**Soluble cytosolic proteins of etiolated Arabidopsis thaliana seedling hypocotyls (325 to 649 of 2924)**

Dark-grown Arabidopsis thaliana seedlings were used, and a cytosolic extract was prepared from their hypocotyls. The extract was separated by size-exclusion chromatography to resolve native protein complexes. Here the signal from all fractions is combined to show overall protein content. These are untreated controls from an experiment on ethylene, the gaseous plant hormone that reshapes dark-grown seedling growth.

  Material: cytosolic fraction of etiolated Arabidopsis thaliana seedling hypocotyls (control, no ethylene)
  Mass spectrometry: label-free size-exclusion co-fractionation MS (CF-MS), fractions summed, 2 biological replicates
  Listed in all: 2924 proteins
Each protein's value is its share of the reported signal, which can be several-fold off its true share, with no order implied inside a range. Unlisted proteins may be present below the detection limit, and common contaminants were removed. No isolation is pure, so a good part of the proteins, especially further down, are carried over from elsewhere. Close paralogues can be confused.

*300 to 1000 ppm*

| symbol | protein name |
| --- | --- |
| ACLA-1 | ATP-citrate synthase alpha chain protein 1 |
| ACS | Acetyl-coenzyme A synthetase, chloroplastic/glyoxysomal |
| AGAL3 | Alpha-galactosidase 3 |
| AKR2A | Ankyrin repeat domain-containing protein 2A |
| ALDH10A9 | Aminoaldehyde dehydrogenase ALDH10A9, peroxisomal |
| ALDH12A1 | Delta-1-pyrroline-5-carboxylate dehydrogenase 12A1, mitochondrial |
| ALDH5F1 | Succinate-semialdehyde dehydrogenase, mitochondrial |
| ALEU | Thiol protease aleurain |
| AMC4 | Metacaspase-4 |
| AOC4 | Allene oxide cyclase 4, chloroplastic |
| APS1 | ATP sulfurylase 1, chloroplastic |
| APT1 | Adenine phosphoribosyltransferase 1, chloroplastic |
| AT1G03220.1 |  |
| At1g28660 | GDSL esterase/lipase At1g28660 |
| At1g50380 | Prolyl endopeptidase |
| At1g70730 | Probable phosphoglucomutase, cytoplasmic 2 |
| At1g74260 | Probable phosphoribosylformylglycinamidine synthase, chloroplastic/mitochondrial |
| At1g76140 | Prolyl endopeptidase |
| At2g19940 | Probable N-acetyl-gamma-glutamyl-phosphate reductase, chloroplastic |
| At2g44790 | Uclacyanin-2 |
| At3g02770 | Putative 4-hydroxy-4-methyl-2-oxoglutarate aldolase 1 |
| At3g17940 | Aldose 1-epimerase |
| At3g48460 | GDSL esterase/lipase At3g48460 |
| At3g55410 | 2-oxoglutarate dehydrogenase, E1 subunit-like protein |
| At4g13360 | 3-hydroxyisobutyryl-CoA hydrolase-like protein 3, mitochondrial |
| At4g17830 | Acetylornithine deacetylase |
| At4g36195 | Prolyl carboxypeptidase like protein |
| At4g38220 | N-acyl-aliphatic-L-amino acid amidohydrolase |
| At5g01210 | AT5g01210/F7J8_190 |
| At5g19440 | NAD-dependent epimerase/dehydratase domain-containing protein |
| AT5G41970.1 |  |
| At5g53140 | Probable protein phosphatase 2C 76 |
| AT5G56350.1 |  |
| BGLU19 | Beta-glucosidase 19 |
| BRI1 | Protein BRASSINOSTEROID INSENSITIVE 1 |
| CBSX3 | CBS domain-containing protein CBSX3, mitochondrial |
| CGS1 | Cystathionine gamma-synthase 1, chloroplastic |
| CML27 | Probable calcium-binding protein CML27 |
| CP31A | 31 kDa ribonucleoprotein, chloroplastic |
| CPRD49 | GDSL esterase/lipase CPRD49 |
| CPX1 | Coproporphyrinogen-III oxidase 1, chloroplastic |
| CXE13 | Probable carboxylesterase 13 |
| CYFBP | Fructose-1,6-bisphosphatase, cytosolic |
| CYP20-3 | Peptidyl-prolyl cis-trans isomerase CYP20-3, chloroplastic |
| CYSD2 | Bifunctional L-3-cyanoalanine synthase/cysteine synthase D2 |
| DHAD | Dihydroxy-acid dehydratase, chloroplastic |
| DJ1A | Protein DJ-1 homolog A |
| E1 ALPHA | Pyruvate dehydrogenase E1 component subunit alpha-1, mitochondrial |
| ENO3 | Cytosolic enolase 3 |
| FBA2 | Fructose-bisphosphate aldolase 2, chloroplastic |
| FER4 | Ferritin-4, chloroplastic |
| FLA8 | Fasciclin-like arabinogalactan protein 8 |
| GAPC2 | Glyceraldehyde-3-phosphate dehydrogenase GAPC2, cytosolic |
| GDI1 | Guanosine nucleotide diphosphate dissociation inhibitor 1 |
| GDI2 | Guanosine nucleotide diphosphate dissociation inhibitor 2 |
| GLY3 | Persulfide dioxygenase ETHE1 homolog, mitochondrial |
| GMD1 | GDP-mannose 4,6 dehydratase 1 |
| GSH2 | Glutathione synthetase, chloroplastic |
| GSTF8 | Glutathione S-transferase F8, chloroplastic |
| GSTU20 | Glutathione S-transferase U20 |
| HEMB1 | Delta-aminolevulinic acid dehydratase 1, chloroplastic |
| HSP70-3 | Heat shock 70 kDa protein 3 |
| IAR4 | Pyruvate dehydrogenase E1 component subunit alpha-2, mitochondrial |
| IDH5 | Isocitrate dehydrogenase [NAD] catalytic subunit 5, mitochondrial |
| IPP1 | Isopentenyl-diphosphate Delta-isomerase I, chloroplastic |
| ISS1 | Aromatic aminotransferase ISS1 |
| LPD1 | Dihydrolipoyl dehydrogenase 1, mitochondrial |
| MDH2 | Malate dehydrogenase 2, cytoplasmic |
| MLP43 | MLP-like protein 43 |
| MP3 | Probable steroid-binding protein 3 |
| NAD-ME1 | NAD-dependent malic enzyme 1, mitochondrial |
| NADP-ME1 | NADP-dependent malic enzyme 1 |
| NLP3 | Omega-amidase, chloroplastic |
| OASB | Cysteine synthase, chloroplastic/chromoplastic |
| OOP | Organellar oligopeptidase A, chloroplastic/mitochondrial |
| OPR2 | 12-oxophytodienoate reductase 2 |
| P23-1 | Co-chaperone protein p23-1 |
| PAA2 | Proteasome subunit alpha type-6-B |
| PAB1 | Proteasome subunit alpha type-2-A |
| PAC1 | Proteasome subunit alpha type-4-A |
| PAD1 | Proteasome subunit alpha type-7-A |
| PAP4 | Purple acid phosphatase 4 |
| PBE1 | Proteasome subunit beta type-5-A |
| PBF1 | Proteasome subunit beta type-1 |
| PDH-E1 ALPHA | Pyruvate dehydrogenase E1 component subunit alpha-3, chloroplastic |
| PGD1 | 6-phosphogluconate dehydrogenase, decarboxylating 1, chloroplastic |
| PGDH1 | D-3-phosphoglycerate dehydrogenase 1, chloroplastic |
| PIN1 | Peptidyl-prolyl cis-trans isomerase Pin1 |
| PMEI7 | Pectinesterase inhibitor 7 |
| PREP1 | Presequence protease 1, chloroplastic/mitochondrial |
| PSAT1 | Phosphoserine aminotransferase 1, chloroplastic |
| PXM16 | Insulin-degrading enzyme-like 1, peroxisomal |
| RAD23C | Ubiquitin receptor RAD23c |
| RD21B | Probable cysteine protease RD21B |
| RGP1 | UDP-arabinopyranose mutase 1 |
| RIDA | Reactive Intermediate Deaminase A, chloroplastic |
| RPI3 | Probable ribose-5-phosphate isomerase 3, chloroplastic |
| RPL12C/RPL12A | Large ribosomal subunit protein bL12cx |
| RPP1A | Large ribosomal subunit protein P1w |
| SAL1 | 3'(2'),5'-bisphosphate nucleotidase 1 |
| SBP3 | Selenium-binding protein 3 |
| SOX | Sulfite oxidase |
| SPDSYN1 | Spermidine synthase 1 |
| SSU1 | 3-isopropylmalate dehydratase small subunit 1 |
| TIF3I1 | Eukaryotic translation initiation factor 3 subunit I |
| TKL-2 | Transketolase-2, chloroplastic |
| TPP2 | Tripeptidyl-peptidase 2 |
| UGT89C1 | Flavonol 7-O-rhamnosyltransferase |
| UMK3 | UMP-CMP kinase 3 |
| UVR8 | Ultraviolet-B receptor UVR8 |
| WPP2 | WPP domain-containing protein 2 |

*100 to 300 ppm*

| symbol | description |
| --- | --- |
| 4CL1 | 4-coumarate--CoA ligase 1 |
| AAO1 | Indole-3-acetaldehyde oxidase |
| AAO2 | Indole-3-acetaldehyde oxidase |
| ACP1 | Acyl carrier protein 1, chloroplastic |
| ACP3 | Acyl carrier protein 3, chloroplastic |
| AER | NADPH-dependent oxidoreductase 2-alkenal reductase |
| AGT3 | Alanine--glyoxylate aminotransferase 2 homolog 2, mitochondrial |
| AIG2LB | AIG2-like protein B |
| AKR2B | Ankyrin repeat domain-containing protein 2B |
| ALDH11A3 | NADP-dependent glyceraldehyde-3-phosphate dehydrogenase |
| ALDH2B7 | Aldehyde dehydrogenase family 2 member B7, mitochondrial |
| ALDH6B2 | Methylmalonate-semialdehyde dehydrogenase [acylating], mitochondrial |
| APA1 | Aspartic proteinase A1 |
| ARD3 | Acireductone dioxygenase 3 |
| ARP4 | Actin-related protein 4 |
| ASMT | Acetylserotonin O-methyltransferase |
| At1g06900 | Nardilysin-like |
| At1g07080 | At1g07080/F10K1_15 |
| At1g07645 | DSI-1VOC |
| At1g14810 | Semialdehyde dehydrogenase family protein |
| At1g14950 | (thale cress) hypothetical protein |
| At1g16350 | Inosine-5'-monophosphate dehydrogenase 2 |
| At1g19130 | RmlC-like jelly roll fold protein |
| At1g21670 | (thale cress) hypothetical protein |
| At1g28670 | GDSL esterase/lipase At1g28670 |
| At1g28680 | (thale cress) hypothetical protein |
| At1g29670 | GDSL esterase/lipase At1g29670 |
| At1g29880 | Glycine--tRNA ligase, mitochondrial 1 |
| At1g30230 | Elongation factor 1-delta 1 |
| AT1G48860.1 |  |
| At1g56190 | Phosphoglycerate kinase 2, chloroplastic |
| At1g56580 | (thale cress) hypothetical protein |
| At1g60710 | Probable aldo-keto reductase 4 |
| At1g62640 | Beta-ketoacyl-[acyl-carrier-protein] synthase III, chloroplastic |
| At1g63660 | GMP synthase [glutamine-hydrolyzing] |
| At1g64710 | Alcohol dehydrogenase-like 4 |
| At1g71950 | Inhibitor I9 domain-containing protein |
| AT1G74910.1 |  |
| At2g25730 | Zinc finger FYVE domain protein |
| At2g26230 | Uricase |
| AT2G30200.1 |  |
| At2g32520 | Alpha/beta-Hydrolases superfamily protein |
| At2g33210 | Chaperonin CPN60-like 1, mitochondrial |
| At2g33590 | CRL1 |
| At2g35810 | Ureidoglycolate hydrolase |
| At2g37660 | Uncharacterized protein At2g37660, chloroplastic |
| At3g01520 | Universal stress protein A-like protein |
| At3g02480 | Stress-induced protein KIN2-like |
| At3g04780 | PITH domain-containing protein At3g04780 |
| At3g05260 | Glucose and ribitol dehydrogenase homolog 2 |
| At3g06770 | Pectin lyase-like superfamily protein |
| At3g07470 | DUF538 family protein |
| AT3G07720.1 |  |
| At3g15020 | Malate dehydrogenase 2, mitochondrial |
| At3g15610 | Serine-threonine kinase receptor-associated protein |
| At3g17520 | Late embryogenesis abundant protein (LEA) family protein |
| At3g26720 | Alpha-mannosidase At3g26720 |
| At3g45310 | Thiol protease aleurain-like |
| At3g52300 | ATP synthase subunit d, mitochondrial |
| At3g53040 | Late embryogenesis abundant protein At3g53040 |
| At3g54400 | Peptidase A1 domain-containing protein |
| At3g55800 | Sedoheptulose-1,7-bisphosphatase, chloroplastic |
| At4g09670 | Uncharacterized oxidoreductase At4g09670 |
| AT4G17100.1 |  |
| At4g21580 | Enoyl reductase (ER) domain-containing protein |
| At4g22670 | FAM10 family protein At4g22670 |
| AT4G29260.1 |  |
| At4g29270 | Acid phosphatase |
| At5g04420 | Acyl-CoA-binding domain-containing protein |
| At5g10920 | Argininosuccinate lyase, chloroplastic |
| At5g11200 | RNA helicase |
| At5g13030 | Selenoprotein O |
| At5g13980 | Probable alpha-mannosidase At5g13980 |
| At5g14590 | Isocitrate dehydrogenase [NADP], chloroplastic/mitochondrial |
| At5g19510 | Elongation factor 1-beta 2 |
| AT5G36210.1 |  |
| At5g42250 | Alcohol dehydrogenase-like 7 |
| AT5G44020.1 |  |
| At5g53850 | Probable bifunctional methylthioribulose-1-phosphate dehydratase/enolase-phosphatase E1 |
| At5g56260 | Putative 4-hydroxy-4-methyl-2-oxoglutarate aldolase 3 |
| At5g57330 | glucose-6-phosphate 1-epimerase |
| AT5G60160.1 |  |
| At5g61510 | Probable quinone oxidoreductase |
| AT5G63620.1 |  |
| At5g64250 | Uncharacterized protein |
| At5g66420 | AT5g66420/K1F13_7 |
| ATPC | ATP synthase subunit gamma, mitochondrial |
| BGLU42 | Beta-glucosidase 42 |
| BXL6 | Probable beta-D-xylosidase 6 |
| CAD1 | Probable cinnamyl alcohol dehydrogenase 1 |
| CAD4 | Cinnamyl alcohol dehydrogenase 4 |
| CARA | Carbamoyl phosphate synthase small chain, chloroplastic |
| CDA1 | Cytidine deaminase 1 |
| CDI | Protein CDI |
| CINV1 | Alkaline/neutral invertase CINV1 |
| COX5B-1 | Cytochrome c oxidase subunit 5b-1, mitochondrial |
| COX6B-1 | Cytochrome c oxidase subunit 6b-1 |
| CP12-1 | Calvin cycle protein CP12-1, chloroplastic |
| CRB | 12S seed storage protein CRB |
| CSD2 | Superoxide dismutase [Cu-Zn] 2, chloroplastic |
| CXE12 | Probable carboxylesterase 12 |
| CXE5 | Probable carboxylesterase 5 |
| CYCLASE1 | Cyclase-like protein 1 |
| CYN | Cyanate hydratase |
| CYP19-3 | Peptidyl-prolyl cis-trans isomerase CYP19-3 |
| CYP19-4 | Peptidyl-prolyl cis-trans isomerase CYP19-4 |
| CYTC-1 | Cytochrome c-1 |
| DAPF | Diaminopimelate epimerase, chloroplastic |
| DEGP7 | Protease Do-like 7 |
| DELTA-OAT | Ornithine aminotransferase, mitochondrial |
| DHQS | 3-dehydroquinate synthase, chloroplastic |
| DJ1B | Protein DJ-1 homolog B |
| DPE2 | 4-alpha-glucanotransferase DPE2 |
| DRT102 | DNA damage-repair/toleration protein DRT102 |
| EMB2360 | Glutathione reductase, chloroplastic |
| FAH | Fumarylacetoacetase |
| FD3 | Ferredoxin-3, chloroplastic |
| FLA13 | Fasciclin-like arabinogalactan protein 13 |
| FLA16 | Fasciclin-like arabinogalactan protein 16 |
| FLA9 | Fasciclin-like arabinogalactan protein 9 |
| FYPP3 | Phytochrome-associated serine/threonine-protein phosphatase 3 |
| GAPA1 | Glyceraldehyde-3-phosphate dehydrogenase GAPA1, chloroplastic |
| GAPB | Glyceraldehyde-3-phosphate dehydrogenase GAPB, chloroplastic |
| GDPDL4 | Glycerophosphodiester phosphodiesterase GDPDL4 |
| GGAT1 | Glutamate--glyoxylate aminotransferase 1 |
| GH3.15 | Indole-3-acetic acid-amido synthetase GH3.15 |
| GH3.17 | Indole-3-acetic acid-amido synthetase GH3.17 |
| GLCNAC1PUT1 | UDP-N-acetylglucosamine diphosphorylase 1 |
| GLX2-2 | Hydroxyacylglutathione hydrolase cytoplasmic |
| GPX2 | Probable glutathione peroxidase 2 |
| GRF7 | 14-3-3-like protein GF14 nu |
| GRF9 | 14-3-3-like protein GF14 mu |
| GRXC2 | Glutaredoxin-C2 |
| GRXC4 | Glutaredoxin-C4 |
| GSDA | Guanosine deaminase |
| GSTU26 | Glutathione S-transferase U26 |
| HEXO1 | Beta-hexosaminidase 1 |
| HISN4 | Imidazole glycerol phosphate synthase hisHF, chloroplastic |
| HISN8 | Histidinol dehydrogenase, chloroplastic |
| HOL1 | Thiocyanate methyltransferase 1 |
| HS1 | Stress-response A/B barrel domain-containing protein HS1 |
| HSP70-10 | Heat shock 70 kDa protein 10, mitochondrial |
| HSP70-15 | Heat shock 70 kDa protein 15 |
| HSP90-5 | Heat shock protein 90-5, chloroplastic |
| IDH1 | Isocitrate dehydrogenase [NAD] regulatory subunit 1, mitochondrial |
| IMDH3 | 3-isopropylmalate dehydrogenase 3, chloroplastic |
| JAL34 | Jacalin-related lectin 34 |
| KDSA1 | 2-dehydro-3-deoxyphosphooctonate aldolase 1 |
| LAP2 | Leucine aminopeptidase 2, chloroplastic |
| LEA | Probable dehydrin LEA |
| LKHA4 | Leucine aminopeptidase |
| LTPG1 | Non-specific lipid transfer protein GPI-anchored 1 |
| MRSA2 | Peptide methionine sulfoxide reductase A2 |
| MSRA3 | Peptide methionine sulfoxide reductase A3 |
| MTK | Methylthioribose kinase |
| NIT3 | Nitrilase 3 |
| NQR | NADPH:quinone oxidoreductase |
| NRP1 | NAP1-related protein 1 |
| NSP2 | Thiohydroximate-O-sulfate sulfur/sulfate-lyase (nitrile-forming) NSP2 |
| NUDT7 | Nudix hydrolase 7 |
| OPR1 | 12-oxophytodienoate reductase 1 |
| PAA1 | Proteasome subunit alpha type-6-A |
| PAL2 | Phenylalanine ammonia-lyase 2 |
| PATL4 | Patellin-4 |
| PBB1 | Proteasome subunit beta type-7-A |
| PBC1 | Proteasome subunit beta type-3-A |
| PBD2 | Proteasome subunit beta type-2-B |
| PBG1 | Proteasome subunit beta type-4 |
| PCK1 | Phosphoenolpyruvate carboxykinase (ATP) 1 |
| PDX11 | Pyridoxal 5'-phosphate synthase subunit PDX1.1 |
| PER71 | Peroxidase 71 |
| PFP-ALPHA2 | Pyrophosphate--fructose 6-phosphate 1-phosphotransferase subunit alpha 2 |
| PGL3 | 6-phosphogluconolactonase 3, chloroplastic |
| PHS1 | Alpha-glucan phosphorylase 1 |
| PHS2 | Alpha-glucan phosphorylase 2, cytosolic |
| PKP1 | Plastidial pyruvate kinase 1, chloroplastic |
| PKP2 | Plastidial pyruvate kinase 2 |
| PLAT1 | PLAT domain-containing protein 1 |
| PPC2 | Phosphoenolpyruvate carboxylase 2 |
| PRR2 | Pinoresinol reductase 2 |
| PRXIIB | Peroxiredoxin-2B |
| PSL5 | Probable glucan 1,3-alpha-glucosidase |
| PYD2 | Dihydropyrimidinase |
| PYR4 | Dihydroorotase, mitochondrial |
| PYRB | Aspartate carbamoyltransferase, chloroplastic |
| RACK1B | Small ribosomal subunit protein RACK1y |
| RAD23D | Ubiquitin receptor RAD23d |
| RD21A | Cysteine proteinase RD21A |
| RFNR2 | Ferredoxin--NADP reductase, root isozyme 2, chloroplastic |
| RFS5 | Probable galactinol--sucrose galactosyltransferase 5 |
| RHM1 | Trifunctional UDP-glucose 4,6-dehydratase/UDP-4-keto-6-deoxy-D-glucose 3,5-epimerase/UDP-4-keto-L-rhamnose-reductase RHM1 |
| RPP2A | Large ribosomal subunit protein P2z |
| SCPL11 | Serine carboxypeptidase-like 11 |
| SDH | Sorbitol dehydrogenase |
| SDH2-2 | Succinate dehydrogenase [ubiquinone] iron-sulfur subunit 2, mitochondrial |
| SDH5 | Succinate dehydrogenase subunit 5, mitochondrial |
| SKU5 | Monocopper oxidase-like protein SKU5 |
| SPP2 | Probable sucrose-phosphatase 2 |
| SUMO2 | Small ubiquitin-related modifier 2 |
| TBL37 | Protein trichome birefringence-like 37 |
| TFCA | Tubulin-folding cofactor A |
| TS1 | Threonine synthase 1, chloroplastic |
| TSB1 | Tryptophan synthase beta chain 1, chloroplastic |
| TUBB5 | Tubulin beta-5 chain |
| UP3 | Stress-response A/B barrel domain-containing protein UP3 |
| URH1 | Uridine nucleosidase 1 |
| URH2 | Probable uridine nucleosidase 2 |
| VHA-G1 | V-type proton ATPase subunit G1 |
| VHA-G2 | V-type proton ATPase subunit G2 |
| WIN1 | Acetylornithine aminotransferase, chloroplastic/mitochondrial |
| XTH17 | Probable xyloglucan endotransglucosylase/hydrolase protein 17 |
| XTH24 | Xyloglucan endotransglucosylase/hydrolase protein 24 |
| XTH8 | Probable xyloglucan endotransglucosylase/hydrolase protein 8 |
| YchF1 | Obg-like ATPase 1 |